**Liver proteome of mice on a high-fat versus chow diet**

Male C57BL/6N mice were fed either standard chow or a high-fat diet (60% of calories from fat) for twelve weeks in total. Both groups received oral vehicle during the last four weeks. Whole liver was compared between the diets; the high-fat diet causes obesity and fatty liver in this strain.

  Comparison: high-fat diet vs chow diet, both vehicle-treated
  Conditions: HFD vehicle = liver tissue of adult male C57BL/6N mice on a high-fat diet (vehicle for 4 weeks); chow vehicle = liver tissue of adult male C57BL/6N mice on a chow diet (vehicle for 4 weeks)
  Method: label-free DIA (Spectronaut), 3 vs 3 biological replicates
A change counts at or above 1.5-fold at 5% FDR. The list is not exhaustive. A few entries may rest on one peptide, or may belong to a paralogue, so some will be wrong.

Of 4345 proteins tested, 65 were higher and 82 lower in “HFD vehicle” than in “chow vehicle”.

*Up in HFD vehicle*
Cyp4a14 (Cytochrome P450 4A14) [O35728]: 5.8x, 3/3 agree; Vnn1 (Pantetheinase) [Q9Z0K8]: 3.4x, 3/3 agree; Abcd2 (ATP-binding cassette sub-family D member 2) [Q61285]: 3.3x, 3/3 agree; Rbp4 (Retinol-binding protein 4) [Q00724]: 3.3x, 3/3 agree; Saraf (Store-operated calcium entry-associated regulatory factor) [Q8R3Q0]: 3.1x, 3/3 agree; Gstp3 (Glutathione S-transferase) [F6RWR5]: 3x, 3/3 agree; Sult1c2 (Sulfotransferase 1C2) [Q9D939]: 2.5x, 3/3 agree; Cd36 (Platelet glycoprotein 4) [Q08857]: 2.4x, 3/3 agree; Tymp (Thymidine phosphorylase) [Q99N42]: 2.4x, 3/3 agree; Uqcc3 (Ubiquinol-cytochrome-c reductase complex assembly factor 3) [Q8K2T4]: 2.4x, 3/3 agree; Abcg8 (ATP-binding cassette sub-family G member 8) [Q9DBM0]: 2.3x, 3/3 agree; Cdo1 (Cysteine dioxygenase type 1) [P60334]: 2.3x, 3/3 agree; Apoa4 (Apolipoprotein A-IV) [P06728]: 2x, 3/3 agree; Acaa1a (3-ketoacyl-CoA thiolase A, peroxisomal) [Q921H8]: 2x, 3/3 agree; Acss3 (Acyl-CoA synthetase short-chain family member 3, mitochondrial) [Q14DH7]: 2x, 3/3 agree; Acaa1b (3-ketoacyl-CoA thiolase B, peroxisomal) [Q8VCH0]: 2x, 3/3 agree; Hpgd (15-hydroxyprostaglandin dehydrogenase [NAD(+)]) [Q8VCC1]: 1.9x, 3/3 agree; Aldh3a2 (Aldehyde dehydrogenase family 3 member A2) [P47740]: 1.9x, 3/3 agree; Hmgcs1 (Hydroxymethylglutaryl-CoA synthase, cytoplasmic) [Q8JZK9]: 1.9x, 3/3 agree; Decr2 (Peroxisomal 2,4-dienoyl-CoA reductase [(3E)-enoyl-CoA-producing]) [Q9WV68]: 1.9x, 3/3 agree; Acot4 (Peroxisomal succinyl-coenzyme A thioesterase) [Q8BWN8]: 1.8x, 3/3 agree; Mat1a (S-adenosylmethionine synthase isoform type-1) [Q91X83]: 1.8x, 3/3 agree; Rtn4 (Reticulon-4) [Q99P72]: 1.8x, 3/3 agree; Col14a1 (Collagen alpha-1(XIV) chain) [B7ZNH7]: 1.8x, 3/3 agree; Apoc2 (Apolipoprotein C-II) [Q05020]: 1.8x, 3/3 agree.
Acot1 (Acyl-coenzyme A thioesterase 1) [O55137]: 1.8x, 3/3 agree; Hykk (Hydroxylysine kinase) [Q5U5V2]: 1.8x, 3/3 agree; Acox1 (Peroxisomal acyl-coenzyme A oxidase 1) [Q9R0H0]: 1.7x, 3/3 agree; Tpm2 (Tropomyosin beta chain) [P58774]: 1.7x, 3/3 agree; Acot2 (Acyl-coenzyme A thioesterase 2, mitochondrial) [Q9QYR9]: 1.7x, 3/3 agree; Hmgcs2 (Hydroxymethylglutaryl-CoA synthase, mitochondrial) [P54869]: 1.7x, 3/3 agree; Cutc (Copper homeostasis protein cutC homolog) [Q9D8X1]: 1.7x, 3/3 agree; Abcd1 (ATP-binding cassette sub-family D member 1) [P48410]: 1.7x, 3/3 agree; Pctp (Phosphatidylcholine transfer protein) [Q5SV41]: 1.7x, 3/3 agree; Crat (Carnitine O-acetyltransferase) [P47934]: 1.7x, 3/3 agree; Uck1 (Uridine-cytidine kinase 1) [P52623]: 1.7x, 3/3 agree; Pgm3 (Phosphoacetylglucosamine mutase) [Q9CYR6]: 1.7x, 3/3 agree; Cadps [J3QJW3]: 1.7x, 3/3 agree; Serpina6 (Corticosteroid-binding globulin) [Q06770]: 1.7x, 3/3 agree; Pex7 (Peroxisomal targeting signal 2 receptor) [P97865]: 1.7x, 3/3 agree; Acot3 (Acyl-coenzyme A thioesterase 3) [Q9QYR7]: 1.7x, 3/3 agree; Vwa8 (von Willebrand factor A domain-containing protein 8) [Q8CC88]: 1.7x, 3/3 agree; Hsd3b7 (3 beta-hydroxysteroid dehydrogenase type 7) [Q9EQC1]: 1.6x, 3/3 agree; Casp6 (Caspase-6) [O08738]: 1.6x, 3/3 agree; Acad12 (Acyl-Coenzyme A dehydrogenase family, member 12) [D3Z7X0]: 1.6x, 3/3 agree; Eml2 (Echinoderm microtubule-associated protein-like 2) [Q7TNG5]: 1.6x, 3/3 agree; Gckr (Glucokinase regulatory protein) [Q91X44]: 1.6x, 3/3 agree; Acat1 (Acetyl-CoA acetyltransferase, mitochondrial) [Q8QZT1]: 1.6x, 3/3 agree; Hsd17b11 (Estradiol 17-beta-dehydrogenase 11) [Q9EQ06]: 1.6x, 3/3 agree; Apoa2 (Apolipoprotein A-II) [P09813]: 1.6x, 3/3 agree.
Agpat3 (1-acyl-sn-glycerol-3-phosphate acyltransferase gamma) [Q9D517]: 1.6x, 3/3 agree; Ech1 (Delta(3,5)-Delta(2,4)-dienoyl-CoA isomerase, mitochondrial) [O35459]: 1.6x, 3/3 agree; Gk (Glycerol kinase) [Q64516]: 1.6x, 3/3 agree; Agxt2 (Alanine--glyoxylate aminotransferase 2, mitochondrial) [Q3UEG6]: 1.6x, 3/3 agree; Fabp4 (Fatty acid-binding protein, adipocyte) [P04117]: 1.6x, 3/3 agree; Bbox1 (Gamma-butyrobetaine dioxygenase) [Q924Y0]: 1.6x, 3/3 agree; Hsd17b10 (3-hydroxyacyl-CoA dehydrogenase type-2) [Q99N15]: 1.5x, 3/3 agree; Gstk1 (Glutathione S-transferase kappa 1) [Q9DCM2]: 1.5x, 3/3 agree; Bhmt (Betaine--homocysteine S-methyltransferase 1) [O35490]: 1.5x, 3/3 agree; Cyp2e1 (Cytochrome P450 2E1) [Q05421]: 1.5x, 3/3 agree; Pitrm1 (Presequence protease, mitochondrial) [Q8K411]: 1.5x, 3/3 agree; Bdh1 (D-beta-hydroxybutyrate dehydrogenase, mitochondrial) [Q80XN0]: 1.5x, 3/3 agree; Pigr (Polymeric immunoglobulin receptor) [O70570]: 1.5x, 3/3 agree; Sult1a1 (Sulfotransferase) [E9QNL5]: 1.5x, 3/3 agree; Pts (6-pyruvoyl tetrahydrobiopterin synthase) [Q9R1Z7]: 1.5x, 3/3 agree.

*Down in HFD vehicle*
Gstp2 (Glutathione S-transferase P 2) [P46425]: 6.1x, 3/3 agree; Fabp5 (Fatty acid-binding protein 5) [Q05816]: 5.5x, 3/3 agree; Nat8 (N-acetyltransferase 8) [Q9JIY7]: 3.9x, 3/3 agree; Cdh1 (Cadherin-1) [P09803]: 3.7x, 3/3 agree; Csad (Cysteine sulfinic acid decarboxylase) [Q9DBE0]: 3.3x, 3/3 agree; Cyp3a11 (Cytochrome P450 3A11) [Q64459]: 3.2x, 3/3 agree; Nat8f5 (Probable N-acetyltransferase family 8 member 5) [Q9QXS8]: 3.1x, 3/3 agree; Frrs1 (Ferric-chelate reductase 1) [A0A0G2JFP4]: 3x, 3/3 agree; Acmsd (2-amino-3-carboxymuconate-6-semialdehyde decarboxylase) [Q8R519]: 2.9x, 3/3 agree; Galns (N-acetylgalactosamine-6-sulfatase) [Q571E4]: 2.8x, 3/3 agree; Gstp1 (Glutathione S-transferase P 1) [P19157]: 2.8x, 3/3 agree; Igha (Immunoglobulin heavy constant alpha) [A0A075B6A3]: 2.8x, 3/3 agree; Scd1 (Acyl-CoA desaturase 1) [P13516]: 2.8x, 3/3 agree; Acp5 (Tartrate-resistant acid phosphatase type 5) [Q05117]: 2.5x, 3/3 agree; Acacb (Acetyl-CoA carboxylase 2) [E9Q4Z2]: 2.5x, 3/3 agree; Arsb (Arylsulfatase B) [P50429]: 2.5x, 3/3 agree; Smim1 (Small integral membrane protein 1) [P0C8K7]: 2.4x, 3/3 agree; Gsta2 (Glutathione S-transferase A2) [P10648]: 2.4x, 3/3 agree; Dpp7 (Dipeptidyl peptidase 2) [Q9ET22]: 2.4x, 3/3 agree; Ces2c (Acylcarnitine hydrolase) [Q91WG0]: 2.3x, 3/3 agree; Scpep1 (Retinoid-inducible serine carboxypeptidase) [Q920A5]: 2.3x, 3/3 agree; Srd5a1 (3-oxo-5-alpha-steroid 4-dehydrogenase 1) [Q68FF9]: 2.3x, 3/3 agree; Man2b2 (Epididymis-specific alpha-mannosidase) [O54782]: 2.2x, 3/3 agree; Tsc22d2 (TSC22 domain family protein 2) [E9Q7M2]: 2.2x, 3/3 agree; Ctsf (Cathepsin F) [Q9R013]: 2.2x, 3/3 agree; Cyp4a12a (Cytochrome P450 4A12A) [Q91WL5]: 2.2x, 3/3 agree; Manba (Beta-mannosidase) [A0A0R4J092]: 2.2x, 3/3 agree; Nhlrc3 (NHL repeat-containing protein 3) [Q8CCH2]: 2.1x, 3/3 agree; Ces2a (Pyrethroid hydrolase Ces2a) [Q8QZR3]: 2.1x, 3/3 agree; Lcp1 (Plastin-2) [Q61233]: 2.1x, 3/3 agree.
Neu1 (Sialidase-1) [O35657]: 2.1x, 3/3 agree; Gm2a (Ganglioside GM2 activator) [Q60648]: 2.1x, 3/3 agree; Pld3 (5'-3' exonuclease PLD3) [O35405]: 2.1x, 3/3 agree; Cyp2f2 (Cytochrome P450 2F2) [P33267]: 2.1x, 3/3 agree; Cyp2c40 (Cytochrome P450 2C40) [P56657]: 2.1x, 3/3 agree; Gstm3 (Glutathione S-transferase Mu 3) [P19639]: 2x, 3/3 agree; Cpq (Carboxypeptidase Q) [Q9WVJ3]: 2x, 3/3 agree; Cyp2c67 (Cytochrome P450, family 2, subfamily c, polypeptide 67) [Q569X9]: 2x, 3/3 agree; Fkbp11 (Peptidyl-prolyl cis-trans isomerase FKBP11) [Q9D1M7]: 2x, 3/3 agree; Siae (Sialate O-acetylesterase) [P70665]: 2x, 3/3 agree; Slc38a3 (Sodium-coupled neutral amino acid transporter 3) [Q9DCP2]: 2x, 3/3 agree; Slc6a13 (Sodium- and chloride-dependent GABA transporter 2) [P31649]: 2x, 3/3 agree; Slc7a2 (Cationic amino acid transporter 2) [P18581]: 2x, 3/3 agree; Pttg1ip (Pituitary tumor-transforming gene 1 protein-interacting protein) [Q8R143]: 1.9x, 3/3 agree; Acsl4 (Long-chain-fatty-acid--CoA ligase 4) [Q9QUJ7]: 1.9x, 3/3 agree; Prcp (Lysosomal Pro-X carboxypeptidase) [Q7TMR0]: 1.8x, 3/3 agree; Cyp4v2 (Cytochrome P450 4V2) [Q9DBW0]: 1.8x, 3/3 agree; Pck1 (Phosphoenolpyruvate carboxykinase, cytosolic [GTP]) [Q9Z2V4]: 1.8x, 3/3 agree; Ctsl (Procathepsin L) [P06797]: 1.8x, 3/3 agree; Ethe1 (Persulfide dioxygenase ETHE1, mitochondrial) [Q9DCM0]: 1.8x, 3/3 agree; Elovl1 (Very long chain fatty acid elongase 1) [Q9JLJ5]: 1.8x, 3/3 agree; Hspa1b (Heat shock 70 kDa protein 1B) [P17879]: 1.7x, 3/3 agree; Me1 (NADP-dependent malic enzyme) [P06801]: 1.7x, 3/3 agree; Gba1 (Lysosomal acid glucosylceramidase) [P17439]: 1.7x, 3/3 agree; Creg1 (Protein CREG1) [O88668]: 1.7x, 3/3 agree; Ugt2b1 (UDP-glucuronosyltransferase) [Q8R084]: 1.7x, 3/3 agree; Pla2g15 (Lysosomal phospholipase A and acyltransferase) [Q8VEB4]: 1.7x, 3/3 agree; Atp6v0d1 (V-type proton ATPase subunit d 1) [P51863]: 1.7x, 3/3 agree; Acss2 (Acetyl-coenzyme A synthetase, cytoplasmic) [Q9QXG4]: 1.7x, 3/3 agree; Gas2 (Growth arrest-specific protein 2) [P11862]: 1.7x, 3/3 agree.
Glb1 (Beta-galactosidase) [P23780]: 1.7x, 3/3 agree; Naga (Alpha-N-acetylgalactosaminidase) [Q9QWR8]: 1.7x, 3/3 agree; Ctsz (Cathepsin Z) [Q9WUU7]: 1.6x, 3/3 agree; Akr1c19 (Aldo-keto reductase family 1, member C19) [G3X9Y6]: 1.6x, 3/3 agree; Cd9 (CD9 antigen) [P40240]: 1.6x, 3/3 agree; G6pdx (Glucose-6-phosphate 1-dehydrogenase X) [Q00612]: 1.6x, 3/3 agree; Epb41l5 (Band 4.1-like protein 5) [Q8BGS1]: 1.6x, 3/3 agree; Lgmn (Legumain) [O89017]: 1.6x, 3/3 agree; Rnaset2a/Rnaset2b (Ribonuclease T2-A) [C0HKG5]: 1.6x, 3/3 agree; Ctsa (Lysosomal protective protein) [P16675]: 1.6x, 3/3 agree; Tcirg1 (V-type proton ATPase subunit a) [Q9JHF5]: 1.6x, 3/3 agree; Paip2 (Polyadenylate-binding protein-interacting protein 2) [Q9D6V8]: 1.6x, 3/3 agree; Tpp1 (Tripeptidyl-peptidase 1) [O89023]: 1.6x, 3/3 agree; Tmem160 (Transmembrane protein 160) [Q9D938]: 1.6x, 3/3 agree; Mtmr10 (Myotubularin related protein 10) [A0A0U1RNK5]: 1.5x, 3/3 agree; Creld2 (Protein disulfide isomerase Creld2) [Q9CYA0]: 1.5x, 3/3 agree; Gsta4 (Glutathione S-transferase A4) [P24472]: 1.5x, 3/3 agree; Ces2b (Carboxylic ester hydrolase) [Q6PDB7]: 1.5x, 3/3 agree; Cyp1a2 (Cytochrome P450 1A2) [P00186]: 1.5x, 3/3 agree; Atp1a4 (Sodium/potassium-transporting ATPase subunit alpha-4) [Q9WV27]: 1.5x, 3/3 agree; Acadsb (Short/branched chain specific acyl-CoA dehydrogenase, mitochondrial) [Q9DBL1]: 1.5x, 3/3 agree; Tmem256 (Transmembrane protein 256) [Q5F285]: 1.5x, 3/3 agree.

On the high-fat diet, the fatty acid uptake receptor Cd36 rises, along with peroxisomal beta-oxidation enzymes (Acox1, Acaa1a, Acaa1b, Decr2) and Cyp4a14. This is a profile typical of PPAR-alpha activation by dietary lipid. The lipogenic desaturase Scd1 falls, consistent with the diet supplying fat directly, as does Acacb, whose product malonyl-CoA restrains mitochondrial fatty acid uptake.